## TG 18:0_26:0

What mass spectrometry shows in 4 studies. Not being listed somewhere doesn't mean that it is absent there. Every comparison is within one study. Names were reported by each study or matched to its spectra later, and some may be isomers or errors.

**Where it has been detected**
* blood plasma (Homo sapiens)	1 study
* MCF-7 cells (Homo sapiens)	1 study
* T-47D cells (Homo sapiens)	1 study
* A549 cells (Homo sapiens)	1 study
* liver (Mus musculus)	1 study